**PA0534, FAD dependent oxidoreductase domain-containing protein in Pseudomonas aeruginosa [Q9I602]**

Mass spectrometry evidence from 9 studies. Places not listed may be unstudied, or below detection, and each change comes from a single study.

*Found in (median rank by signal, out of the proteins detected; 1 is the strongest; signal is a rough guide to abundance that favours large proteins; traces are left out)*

• cultured cells (Pseudomonas aeruginosa with Pseudomonas phage WCHPA-P1) — rank 1100 of 3400 (1 study)
• cultured cells — rank 1200 of 3500 (6 studies, 350 to 1600)
• cultured cells (Pseudomonas aeruginosa with Pseudomonas phage phiKZ) — rank 1400 of 3000 (2 studies, 1100 to 1700)

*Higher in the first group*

• hydrogen peroxide (2 h) vs untreated 2 h control, in Pseudomonas aeruginosa clinical isolate LESB58 grown in cation-adjusted Mueller-Hinton broth: 2.7x (n=4)
• oxaborole-resistant mutant 10 vs wild type, in Pseudomonas aeruginosa cultured in LB medium to early stationary phase: 2.8x (n=4)
• oxaborole-resistant mutant 11 vs wild type, in Pseudomonas aeruginosa cultured in LB medium to early stationary phase: 1.8x (n=4)
• 10 µM D3 vs DMSO, in Pseudomonas aeruginosa PAO1 cells: 1.8x (n=4)